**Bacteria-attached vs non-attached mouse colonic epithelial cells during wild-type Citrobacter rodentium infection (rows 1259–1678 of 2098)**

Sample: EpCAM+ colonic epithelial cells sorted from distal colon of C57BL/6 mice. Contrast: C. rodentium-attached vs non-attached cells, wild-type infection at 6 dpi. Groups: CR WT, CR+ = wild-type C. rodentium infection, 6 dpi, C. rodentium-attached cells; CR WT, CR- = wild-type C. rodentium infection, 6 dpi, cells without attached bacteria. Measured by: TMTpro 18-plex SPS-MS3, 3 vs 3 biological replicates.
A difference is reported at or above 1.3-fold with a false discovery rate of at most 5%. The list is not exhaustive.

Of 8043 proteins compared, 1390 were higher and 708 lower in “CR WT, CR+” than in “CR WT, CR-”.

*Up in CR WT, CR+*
purD – Phosphoribosylamine--glycine ligase; 7.7x, q=0.003
can – Carbonic anhydrase; 7.6x, q=0.009
rhlE – ATP-dependent RNA helicase RhlE; 7.6x, q=0.006
hemC – Porphobilinogen deaminase; 7.6x, q=0.006
hisF – Imidazole glycerol phosphate synthase subunit HisF; 7.6x, q=0.003
gcvP – Glycine dehydrogenase (decarboxylating); 7.6x, q=0.003
mukB – Chromosome partition protein MukB; 7.6x, q=0.003
proP – Proline/betaine transporter; 7.6x, q=0.003
ROD_23041 – GTP-binding protein; 7.6x, q=0.004
rimM – Ribosome maturation factor RimM; 7.6x, q=0.004
ROD_16031 – Putative lipoprotein; 7.6x, q=0.005
rdgC – Recombination-associated protein RdgC; 7.6x, q=0.005
ROD_07101 – Type 2 GTP cyclohydrolase I; 7.6x, q=0.003
ROD_49501 – Transposase; 7.5x, q=0.003
rfbC – dTDP-4-dehydrorhamnose 3,5-epimerase; 7.5x, q=0.003
lysA – Diaminopimelate decarboxylase; 7.5x, q=0.003
mtlD – Mannitol-1-phosphate 5-dehydrogenase; 7.5x, q=0.004
fhuA – Ferrichrome-iron TonB-dependent receptor; 7.5x, q=0.004
ROD_47891 – Putative membrane protein; 7.5x, q=0.003
guaB – Inosine-5'-monophosphate dehydrogenase; 7.5x, q=0.003
aroF – Phospho-2-dehydro-3-deoxyheptonate aldolase; 7.5x, q=0.003
ROD_24361 – Arsenate reductase; 7.5x, q=0.007
rluC – Pseudouridine synthase; 7.5x, q=0.008
ppsA – Phosphoenolpyruvate synthase; 7.5x, q=0.004
argE – Acetylornithine deacetylase; 7.5x, q=0.003
maeB – NADP-dependent malic enzyme; 7.4x, q=0.003
argR – Arginine repressor; 7.4x, q=0.008
aspA – Aspartate ammonia-lyase; 7.4x, q=0.003
gntY – Fe/S biogenesis protein NfuA; 7.4x, q=0.007
ROD_14211 – Putative aldo/keto reductase; 7.4x, q=0.003
sepL – T3SS secretion switching protein SepL; 7.4x, q=0.003
ROD_18361 – Putative hydrolase; 7.4x, q=0.01
ROD_15301 – Peptidase_M3 domain-containing protein; 7.4x, q=0.005
ROD_46191 – Lipopolysaccharide export system ATP-binding protein LptB; 7.4x, q=0.003
frdA – Fumarate reductase flavoprotein subunit; 7.4x, q=0.004
ROD_17461 – Ferritin-like domain-containing protein; 7.4x, q=0.003
rnr – Ribonuclease R; 7.4x, q=0.003
sodB – Superoxide dismutase; 7.3x, q=0.03
metH – Methionine synthase; 7.3x, q=0.003
grpE – Protein GrpE; 7.3x, q=0.004
mtn – 5'-methylthioadenosine/S-adenosylhomocysteine nucleosidase; 7.3x, q=0.005
ftnA – Ferritin; 7.3x, q=0.003
znuC – Zinc import ATP-binding protein; 7.3x, q=0.003
ROD_17481 – Putative catalase; 7.3x, q=0.003
livG – High-affinity branched-chain amino acid ABC transporter, ATP-binding protein; 7.3x, q=0.003
yihI – Der GTPase-activating protein YihI; 7.3x, q=0.005
relA – GTP pyrophosphokinase; 7.3x, q=0.005
ydfG – NADP-dependent L-serine/L-allo-threonine dehydrogenase; 7.3x, q=0.006
purB – Adenylosuccinate lyase; 7.2x, q=0.005
ROD_10291 – Uncharacterized protein; 7.2x, q=0.003
ltaE – Low specificity L-threonine aldolase; 7.2x, q=0.003
ROD_p321 – Conserved hypothetical plasmid protein; 7.2x, q=0.01
infC – Translation initiation factor IF-3; 7.2x, q=0.005
ulaG – Probable L-ascorbate-6-phosphate lactonase (L ascorbate utilization protein G); 7.2x, q=0.003
ROD_13261 – Putative sodium:dicarboxylate symporter; 7.2x, q=0.004
pspA – Phage shock protein A; 7.2x, q=0.005
fhuE – TonB-dependent receptor for Fe(III)-coprogen Fe(III)-ferrioxamine B and Fe(III)-rhodotrulic acid; 7.2x, q=0.003
fmt – Methionyl-tRNA formyltransferase; 7.2x, q=0.004
dnaA – Chromosomal replication initiator protein DnaA; 7.2x, q=0.004
murA – UDP-N-acetylglucosamine 1-carboxyvinyltransferase; 7.2x, q=0.003
proS – Proline--tRNA ligase; 7.2x, q=0.003
tyrB – Aminotransferase; 7.2x, q=0.003
ROD_32721 – Putative transporter; 7.2x, q=0.003
bcsB – Cyclic di-GMP-binding protein; 7.2x, q=0.005
hldE – Bifunctional protein HldE; 7.2x, q=0.003
cydC – Transport ATP-binding protein CydC; 7.2x, q=0.02
otsA – Trehalose-6-phosphate synthase; 7.2x, q=0.003
pcnB – Poly(A) polymerase I; 7.1x, q=0.003
nuoB – NADH-quinone oxidoreductase subunit B; 7.1x, q=0.004
argD – Acetylornithine/succinyldiaminopimelate aminotransferase; 7.1x, q=0.006
amiA – N-acetylmuramoyl-L-alanine amidase; 7.1x, q=0.003
murE – UDP-N-acetylmuramoyl-L-alanyl-D-glutamate--2,6-diaminopimelate ligase; 7x, q=0.003
pldA – Phospholipase A1; 7x, q=0.005
espF – T3SS effector protein EspF; 7x, q=0.003
ndk – Nucleoside diphosphate kinase; 7x, q=0.003
ROD_14501 – Putative exported protein; 7x, q=0.004
argI – ornithine carbamoyltransferase; 7x, q=0.003
pyrC – Dihydroorotase; 7x, q=0.005
rnb – Exoribonuclease 2; 7x, q=0.005
ROD_24811 – ABC transporter, substrate-binding protein; 7x, q=0.003
ROD_09341 – Putative prophage lipoprotein; 7x, q=0.007
nudC – NAD-capped RNA hydrolase NudC; 7x, q=0.006
purC – Phosphoribosylaminoimidazole-succinocarboxamide synthase; 7x, q=0.003
ribA – GTP cyclohydrolase-2; 6.9x, q=0.003
pgl – 6-phosphogluconolactonase; 6.9x, q=0.004
sufA – Fe-S cluster assembly protein; 6.9x, q=0.007
trpC – Multifunctional fusion protein; 6.9x, q=0.01
nuoE – NADH-quinone oxidoreductase subunit E; 6.9x, q=0.005
ettA – Energy-dependent translational throttle protein EttA; 6.9x, q=0.003
cesD2 – T3SS chaperone CesD2; 6.9x, q=0.006
parC – DNA topoisomerase 4 subunit A; 6.9x, q=0.003
glnS – Glutamine--tRNA ligase; 6.9x, q=0.004
tktB – Transketolase; 6.9x, q=0.008
ROD_46791 – Putative general stress protein; 6.9x, q=0.003
cysA – Sulphate ABC transporter, ATP-binding protein; 6.8x, q=0.003
tolC – Outer membrane protein TolC; 6.8x, q=0.003
trpS – Tryptophan--tRNA ligase; 6.8x, q=0.003
tolQ – Tol-Pal system protein TolQ; 6.8x, q=0.003
proC – Pyrroline-5-carboxylate reductase; 6.8x, q=0.003
imp – LPS-assembly protein LptD; 6.8x, q=0.003
metE – 5-methyltetrahydropteroyltriglutamate--homocysteine methyltransferase; 6.8x, q=0.003
dos – Heme-regulated cyclic AMP phosphodiesterase (Direct oxygen sensor protein); 6.8x, q=0.003
escC – Type 3 secretion system secretin; 6.8x, q=0.003
pta – Phosphate acetyltransferase; 6.8x, q=0.004
rsfS – Ribosomal silencing factor RsfS; 6.8x, q=0.003
ribE – Riboflavin synthase; 6.8x, q=0.008
phoU – Phosphate-specific transport system accessory protein PhoU; 6.7x, q=0.003
dcrB – Inner membrane lipoprotein DcrB; 6.7x, q=0.007
nrdA – Ribonucleoside-diphosphate reductase; 6.7x, q=0.01
dnaN – Beta sliding clamp; 6.7x, q=0.004
cirA – Colicin I TonB-dependent receptor; 6.7x, q=0.006
ROD_10631 – Cytoplasmic protein; 6.7x, q=0.003
fruB – Multiphosphoryl transfer protein; 6.7x, q=0.003
ROD_09851 – UPF0434 protein ROD_09851; 6.6x, q=0.005
ROD_15641 – Outer membrane porin protein; 6.6x, q=0.006
ompC – Outer membrane protein C; 6.6x, q=0.004
ROD_35981 – Putative adenylate cyclase; 6.6x, q=0.003
pyrB – Aspartate carbamoyltransferase; 6.6x, q=0.003
srlQ – Arabinose 5-phosphate isomerase; 6.6x, q=0.003
ffh – Signal recognition particle protein; 6.6x, q=0.003
mdoD – Glucans biosynthesis protein D; 6.6x, q=0.003
acrB – Efflux pump membrane transporter; 6.6x, q=0.003
ompW – Outer membrane protein W; 6.5x, q=0.005
argT – Lysine-arginine-ornithine-binding periplasmic protein; 6.5x, q=0.004
ubiE – Ubiquinone/menaquinone biosynthesis C-methyltransferase UbiE; 6.5x, q=0.006
ROD_28351 – AMP nucleosidase; 6.5x, q=0.003
dacC – serine-type D-Ala-D-Ala carboxypeptidase; 6.5x, q=0.006
ROD_11981 – Thioredoxin domain-containing protein; 6.5x, q=0.003
murQ – N-acetylmuramic acid 6-phosphate etherase; 6.5x, q=0.003
ROD_32951 – UPF0307 protein ROD_32951; 6.5x, q=0.004
mtlA – PTS system mannitol-specific EIICBA component; 6.4x, q=0.004
hemY – Porphyrin biosynthetic protein; 6.4x, q=0.007
sfcA – NAD-dependent malic enzyme; 6.4x, q=0.003
ROD_46251 – Putative organic solvent tolerance ABC-transporter, ATP-binding component; 6.4x, q=0.01
ROD_41031 – Hemolysin; 6.4x, q=0.003
sseA – Sulfurtransferase; 6.4x, q=0.003
ROD_42551 – Putative outer membrane protein; 6.4x, q=0.005
ROD_22441 – ABC transporter, substrate-binding protein; 6.4x, q=0.008
ROD_26321 – Hypothetical prophage protein; 6.4x, q=0.003
tesB – Acyl-CoA thioesterase II; 6.4x, q=0.003
aroP – Aromatic amino acid transport protein; 6.4x, q=0.003
trmU – tRNA-specific 2-thiouridylase MnmA; 6.3x, q=0.003
lysS – Lysine--tRNA ligase; 6.3x, q=0.003
hemL – Glutamate-1-semialdehyde 2,1-aminomutase; 6.3x, q=0.003
yedD – Putative lipoprotein; 6.3x, q=0.003
ompX – Outer membrane protein X; 6.3x, q=0.009
ROD_18341 – DUF1971 domain-containing protein; 6.2x, q=0.005
sufD – Component of SufB-SufC-SufD cysteine desulfurase activator complex; 6.2x, q=0.003
ndpA – Nucleoid-associated protein ROD_23171; 6.2x, q=0.007
hisH – Imidazole glycerol phosphate synthase subunit HisH; 6.2x, q=0.003
lrhA – NADH dehydrogenase operon transcriptional regulator; 6.2x, q=0.01
bglX – Periplasmic beta-glucosidase; 6.2x, q=0.01
Fgg – Fibrinogen gamma chain from Mus musculus; 6.2x, q=0.003
tolA – Colicin import protein; 6.2x, q=0.004
lapA – Lipopolysaccharide assembly protein A; 6.2x, q=0.009
mutS – DNA mismatch repair protein MutS; 6.2x, q=0.004
proV – Glycine betaine/L-proline ABC transporter,ATP-binding protein; 6.2x, q=0.003
cydD – Transport ATP-binding protein CydD; 6.2x, q=0.003
wzzE – ECA polysaccharide chain length modulation protein; 6.1x, q=0.003
nlpI – Lipoprotein NlpI; 6.1x, q=0.007
katG – Catalase-peroxidase; 6.1x, q=0.003
ligA – DNA ligase; 6.1x, q=0.007
ROD_35991 – Putative exported protein; 6.1x, q=0.004
hisS – Histidine--tRNA ligase; 6.1x, q=0.003
lifA3 – LifA-like protein; 6.1x, q=0.003
iscR – HTH-type transcriptional regulator IscR; 6.1x, q=0.003
prc – Tail-specific protease; 6.1x, q=0.004
ROD_45901 – Putative membrane protein; 6.1x, q=0.006
raiA – Ribosome-associated inhibitor A; 6.1x, q=0.005
dnaE – DNA polymerase III subunit alpha; 6.1x, q=0.004
ribH – 6,7-dimethyl-8-ribityllumazine synthase; 6.1x, q=0.005
cbl – LysR-family transcriptional regulator; 6.1x, q=0.003
add – Adenosine deaminase; 6x, q=0.003
deoD – Purine nucleoside phosphorylase DeoD-type; 6x, q=0.006
purF – Amidophosphoribosyltransferase; 6x, q=0.006
cysS – Cysteine--tRNA ligase; 6x, q=0.003
ROD_35661 – Possible exported protein; 6x, q=0.004
fdoH – Formate dehydrogenase iron-sulfur subunit; 6x, q=0.003
lolB – Outer-membrane lipoprotein LolB; 6x, q=0.003
gcvT – Aminomethyltransferase; 6x, q=0.004
ROD_12311 – Putative exported protein; 5.9x, q=0.004
dadA – D-amino acid dehydrogenase; 5.9x, q=0.003
sra – Stationary-phase-induced ribosome-associated protein; 5.9x, q=0.004
trpB – Tryptophan synthase beta chain; 5.9x, q=0.003
pyrH – Uridylate kinase; 5.9x, q=0.003
pyrD – Dihydroorotate dehydrogenase (quinone); 5.9x, q=0.004
nemA – N-ethylmaleimide reductase; 5.9x, q=0.003
Fermt2 – Fermitin family homolog 2 from Mus musculus; 5.9x, q=0.003
ROD_04891 – Putative exported protein; 5.8x, q=0.003
ROD_21711 – Glycosyl transferase; 5.8x, q=0.003
ROD_23081 – ABC transporter, substrate-binding protein; 5.8x, q=0.003
speB – Agmatinase; 5.8x, q=0.003
ROD_03761 – Putative transcriptional regulator; 5.8x, q=0.004
ftsA – Cell division protein FtsA; 5.8x, q=0.003
aroD – 3-dehydroquinate dehydratase; 5.8x, q=0.003
ROD_20371 – Putative membrane protein; 5.8x, q=0.02
hslV – ATP-dependent protease subunit HslV; 5.8x, q=0.003
ygfZ – tRNA-modifying protein YgfZ; 5.8x, q=0.004
pheA – Bifunctional chorismate mutase/prephenate dehydratase; 5.7x, q=0.003
ROD_41311 – Putative DNA binding protein; 5.7x, q=0.004
ROD_12691 – Putative serine protein kinase; 5.7x, q=0.003
gmhA – Phosphoheptose isomerase; 5.7x, q=0.005
kdpD – histidine kinase; 5.7x, q=0.003
glyQ – Glycine--tRNA ligase alpha subunit; 5.7x, q=0.003
ftsX – Cell division protein FtsX; 5.7x, q=0.003
fdhE – Protein FdhE homolog; 5.7x, q=0.003
glmM – Phosphoglucosamine mutase; 5.7x, q=0.003
proX – Glycine betaine/L-proline ABC transporter,substrate-binding protein; 5.6x, q=0.006
ROD_13631 – Putative FAD-binding oxidase; 5.6x, q=0.003
leuC – 3-isopropylmalate dehydratase large subunit; 5.6x, q=0.004
dapB – 4-hydroxy-tetrahydrodipicolinate reductase; 5.6x, q=0.004
cafA – Ribonuclease G; 5.6x, q=0.003
escN – protein-secreting ATPase; 5.6x, q=0.003
cyoB – Cytochrome bo(3) ubiquinol oxidase subunit 1; 5.6x, q=0.003
topA – DNA topoisomerase 1; 5.5x, q=0.004
oppB – Oligopeptide ABC transporter, permease protein; 5.5x, q=0.003
nrdB – ribonucleoside-diphosphate reductase; 5.5x, q=0.003
artJ – Arginine ABC transporter, substrate-binding protein; 5.5x, q=0.004
ROD_45461 – Putative ABC transporter, substrate-binding protein; 5.5x, q=0.007
espG – T3SS effector protein EspG; 5.5x, q=0.003
fsaA – Fructose-6-phosphate aldolase; 5.4x, q=0.005
smpB – SsrA-binding protein; 5.4x, q=0.003
putA – Bifunctional protein PutA; 5.4x, q=0.003
amn – AMP nucleosidase; 5.4x, q=0.003
glgP – Alpha-1,4 glucan phosphorylase; 5.4x, q=0.003
kdgK – 2-dehydro-3-deoxygluconokinase; 5.4x, q=0.01
htpX – Protease HtpX; 5.4x, q=0.005
msbA – Lipid A export ATP-binding/permease protein; 5.4x, q=0.003
Ogn – Mimecan from Mus musculus; 5.4x, q=0.003
murD – UDP-N-acetylmuramoylalanine--D-glutamate ligase; 5.4x, q=0.005
pepN – Aminopeptidase N; 5.4x, q=0.003
deoC – Deoxyribose-phosphate aldolase; 5.4x, q=0.004
ansB – L-asparaginase 2; 5.4x, q=0.003
ROD_25261 – Putative RNA methyltransferase; 5.3x, q=0.003
ROD_23891 – Putative lipoprotein; 5.3x, q=0.003
ftsI – Peptidoglycan D,D-transpeptidase FtsI; 5.3x, q=0.003
ROD_40291 – Putative phosphatase; 5.3x, q=0.004
znuA – High-affinity zinc uptake system protein ZnuA; 5.3x, q=0.003
rlmF – Ribosomal RNA large subunit methyltransferase F; 5.3x, q=0.01
tsx – Nucleoside-specific channel-forming protein Tsx; 5.3x, q=0.007
vacJ – Lipoprotein; 5.3x, q=0.005
rplR – 50S ribosomal protein L18; 5.3x, q=0.003
pgm – phosphoglucomutase (alpha-D-glucose-1,6-bisphosphate-dependent); 5.2x, q=0.003
ROD_32991 – Cytoplasmic protein; 5.2x, q=0.005
thyA – Thymidylate synthase; 5.2x, q=0.004
ROD_19081 – Putative isochorismatase; 5.2x, q=0.003
nrdE – Ribonucleoside-diphosphate reductase; 5.2x, q=0.003
fre – NAD(P)H-flavin reductase; 5.2x, q=0.003
pdxY – Pyridoxal kinase PdxY; 5.2x, q=0.003
gor – Glutathione reductase; 5.2x, q=0.004
wrbA – NAD(P)H dehydrogenase (quinone); 5.1x, q=0.004
sthA – Soluble pyridine nucleotide transhydrogenase; 5.1x, q=0.003
macA – Macrolide-specific efflux protein; 5.1x, q=0.003
moaB – Molybdenum cofactor biosynthesis protein B; 5.1x, q=0.008
rsuA – Pseudouridine synthase; 5.1x, q=0.004
tamA – Translocation and assembly module subunit TamA; 5.1x, q=0.003
sufB – Component of SufB-SufC-SufD cysteine desulfurase activator complex; 5.1x, q=0.008
galF – UTP--glucose-1-phosphate uridylyltransferase; 5.1x, q=0.003
glgA – Glycogen synthase; 5.1x, q=0.005
ROD_34261 – site-specific DNA-methyltransferase (adenine-specific); 5x, q=0.003
pepT – Peptidase T; 5x, q=0.008
sohB – Probable protease; 5x, q=0.006
purT – Formate-dependent phosphoribosylglycinamide formyltransferase; 5x, q=0.004
Fabp4 – Fatty acid-binding protein, adipocyte from Mus musculus; 5x, q=0.003
ROD_46171 – Probable sigma(54) modulation protein; 5x, q=0.01
glnB – Nitrogen regulatory protein p-II; 5x, q=0.003
fdx – 2Fe-2S ferredoxin; 5x, q=0.003
araA – L-arabinose isomerase; 4.9x, q=0.006
map – Methionine aminopeptidase; 4.9x, q=0.004
espD – T3SS translocator protein EspD; 4.9x, q=0.005
atpB – ATP synthase subunit a; 4.9x, q=0.004
wzzB – Chain length determinant protein; 4.9x, q=0.003
lexA – LexA repressor; 4.8x, q=0.003
ROD_30471 – CRISPR-associated protein; 4.8x, q=0.01
hfq – RNA-binding protein Hfq; 4.8x, q=0.01
udp – Uridine phosphorylase; 4.8x, q=0.003
mukF – Chromosome partition protein MukF; 4.8x, q=0.003
ROD_42181 – YibL family ribosome-associated protein; 4.8x, q=0.01
slt – peptidoglycan lytic exotransglycosylase; 4.7x, q=0.003
plsB – Glycerol-3-phosphate acyltransferase; 4.7x, q=0.003
cysC – Adenylyl-sulfate kinase; 4.7x, q=0.003
ROD_47901 – Putative exported protein; 4.7x, q=0.003
aroG – Phospho-2-dehydro-3-deoxyheptonate aldolase; 4.7x, q=0.008
ROD_49511 – CopG family transcriptional regulator; 4.7x, q=0.007
espM2 – Putative T3SS effector protein EspM2; 4.6x, q=0.003
ROD_22141 – Lipase_3 domain-containing protein; 4.6x, q=0.005
prt1 – Neutral metalloproteinase; 4.6x, q=0.007
hflX – GTPase HflX; 4.6x, q=0.003
mrcB – Penicillin-binding protein 1B; 4.6x, q=0.003
ROD_01981 – YaeQ family protein; 4.6x, q=0.003
Fbln5 – Fibulin-5 from Mus musculus; 4.6x, q=0.003
mfd – Transcription-repair-coupling factor; 4.6x, q=0.003
sppA – Protease 4; 4.6x, q=0.003
murI – Glutamate racemase; 4.6x, q=0.006
polA – DNA polymerase I; 4.6x, q=0.003
dapE – Succinyl-diaminopimelate desuccinylase; 4.5x, q=0.004
uvrD – DNA helicase; 4.5x, q=0.03
msrA – Peptide methionine sulfoxide reductase MsrA; 4.5x, q=0.01
xylA – Xylose isomerase; 4.5x, q=0.003
artP – Arginine ABC transporter, ATP-binding protein; 4.5x, q=0.003
seqA – Negative modulator of initiation of replication; 4.4x, q=0.005
phoE – Outer membrane pore protein E; 4.4x, q=0.007
Fbln2 – Fibulin-2 from Mus musculus; 4.4x, q=0.009
iaaA – Putative L-asparaginase; 4.4x, q=0.004
ROD_33411 – site-specific DNA-methyltransferase (adenine-specific); 4.4x, q=0.003
ROD_08061 – Putative exported protein; 4.3x, q=0.005
oppD – Oligopeptide ABC transporter, ATP-binding protein; 4.3x, q=0.005
pfkB – Phosphofructokinase; 4.3x, q=0.003
glpQ – Glycerophosphoryl diester phosphodiesterase; 4.3x, q=0.003
Tns1 – Tensin-1 from Mus musculus; 4.3x, q=0.003
ROD_14951 – Putative exported protein; 4.3x, q=0.003
dkgA – 2,5-diketo-D-gluconic acid reductase A; 4.3x, q=0.003
prfC – Peptide chain release factor 3; 4.3x, q=0.003
prfA – Peptide chain release factor 1; 4.3x, q=0.01
clpP – ATP-dependent Clp protease proteolytic subunit; 4.3x, q=0.005
ROD_14871 – GntR-family transcriptional regulator; 4.2x, q=0.003
ROD_08221 – ABC transporter ATP-binding protein; 4.2x, q=0.005
Ckb – Creatine kinase B-type from Mus musculus; 4.2x, q=0.003
ROD_10921 – Probable phosphatase ROD_10921; 4.2x, q=0.005
ppx – Exopolyphosphatase; 4.2x, q=0.01
icc – 3',5'-cyclic adenosine monophosphate phosphodiesterase CpdA; 4.1x, q=0.01
rdoA – Stress response kinase A; 4.1x, q=0.007
ROD_27991 – DUF2058 domain-containing protein; 4.1x, q=0.005
hscA – Chaperone protein HscA; 4.1x, q=0.004
galE – UDP-glucose 4-epimerase; 4.1x, q=0.005
gshA – Glutamate--cysteine ligase; 4x, q=0.004
ROD_15181 – Putative aldehyde dehydrogenase; 4x, q=0.006
hflD – High frequency lysogenization protein HflD homolog; 4x, q=0.004
ROD_03421 – Putative exported virulence protein; 4x, q=0.003
treA – Periplasmic trehalase; 4x, q=0.004
ROD_50351 – Pyridoxal phosphate homeostasis protein; 4x, q=0.006
ROD_12721 – Putative glucose-6-phosphate 1-epimerase; 4x, q=0.003
ssb – Single-stranded DNA-binding protein; 4x, q=0.003
tldD – TldD protein; 4x, q=0.004
Atp1b2 – Sodium/potassium-transporting ATPase subunit beta-2 from Mus musculus; 4x, q=0.003
ROD_26921 – Putative aminotransferase; 4x, q=0.003
nleH – T3SS effector protein NleH; 4x, q=0.004
Tagln – Transgelin from Mus musculus; 4x, q=0.003
entF – Enterobactin synthetase component F; 3.9x, q=0.006
Ccn1 – CCN family member 1 from Mus musculus; 3.9x, q=0.003
Plin4 – Perilipin-4 from Mus musculus; 3.9x, q=0.008

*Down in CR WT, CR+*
Steap3; 1.4x, q=0.03
Fastkd2; 1.4x, q=0.02
Cbr3; 1.4x, q=0.02
Utp14b; 1.4x, q=0.05
Ep400; 1.4x, q=0.04
Ccdc88c; 1.4x, q=0.02
Rpl29; 1.4x, q=0.01
Fubp1; 1.4x, q=0.02
Larp7; 1.4x, q=0.02
Ubxn1; 1.4x, q=0.05
Dynll1; 1.4x, q=0.03
Ggcx; 1.4x, q=0.04
Gemin2; 1.4x, q=0.04
Snu13; 1.4x, q=0.05
LRWD1; 1.4x, q=0.04
Yars2; 1.4x, q=0.02
Commd1; 1.4x, q=0.05
Mcm7; 1.4x, q=0.04
Tdg; 1.4x, q=0.04
Rfc1; 1.4x, q=0.03
Zmym4; 1.4x, q=0.03
Slc4a4; 1.4x, q=0.05
Pfdn2; 1.4x, q=0.05
Nolc1; 1.4x, q=0.04
Fxr1; 1.4x, q=0.03
Ano6; 1.4x, q=0.05
Cdk5rap2; 1.4x, q=0.04
Ptcd2; 1.4x, q=0.04
Kpna2; 1.4x, q=0.02
Ruvbl1; 1.4x, q=0.03
Phf6; 1.4x, q=0.04
Stard4; 1.4x, q=0.05
Ankmy2; 1.4x, q=0.04
Ndc1; 1.4x, q=0.05
Shmt2; 1.4x, q=0.02
Hdac2; 1.4x, q=0.04
Itih5; 1.4x, q=0.03
Stard10; 1.4x, q=0.03
Ecpas; 1.3x, q=0.05
Gpd1; 1.3x, q=0.05
Dag1; 1.3x, q=0.03
Esrra; 1.3x, q=0.03
Elob; 1.3x, q=0.04
Ywhah; 1.3x, q=0.04
Kmt2a; 1.3x, q=0.03
Kifc1; 1.3x, q=0.04
Nop56; 1.3x, q=0.04
Ywhae; 1.3x, q=0.02
Trim32; 1.3x, q=0.04
Ctdspl2; 1.3x, q=0.04
Baz1a; 1.3x, q=0.03
Rcc1l; 1.3x, q=0.05
Pisd; 1.3x, q=0.04
Gucy2c; 1.3x, q=0.04
Itga5; 1.3x, q=0.03
Yars1; 1.3x, q=0.02
Mcm3; 1.3x, q=0.02
Srsf6; 1.3x, q=0.03
Edc3; 1.3x, q=0.04
Erh; 1.3x, q=0.03
Ehmt2; 1.3x, q=0.03
Nsmce3; 1.3x, q=0.04
Tpp2; 1.3x, q=0.04
Celsr1; 1.3x, q=0.04
Cep128; 1.3x, q=0.05
Mphosph8; 1.3x, q=0.04
Tasor; 1.3x, q=0.05
Prps1; 1.3x, q=0.05
Gcat; 1.3x, q=0.05
Adnp; 1.3x, q=0.04
Grtp1; 1.3x, q=0.04
Smn1; 1.3x, q=0.05
Gfm1; 1.3x, q=0.02
Gemin5; 1.3x, q=0.03
Kctd10; 1.3x, q=0.05
Pfn1; 1.3x, q=0.05
Riox1; 1.3x, q=0.04
Trim28; 1.3x, q=0.03
Slc5a1; 1.3x, q=0.04